tmsb2 (Thymosin beta) in Danio rerio [A0A8M9QL22]

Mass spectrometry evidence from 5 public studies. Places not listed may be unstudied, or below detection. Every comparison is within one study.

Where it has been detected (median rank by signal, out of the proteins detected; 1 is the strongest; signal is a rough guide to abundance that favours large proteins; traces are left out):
  telencephalon — rank 74 of 420 (2 studies, 10 to 140)
  tectum and habenula — rank 150 of 720 (1 study)
  medulla oblongata — rank 330 of 580 (1 study)
  eye — rank 1500 of 2700 (1 study)
  PAC2 cells — rank 2500 of 6400 (1 study)
  atrium — rank 2800 of 5300 (1 study)
  ventricle — rank 2900 of 5000 (1 study)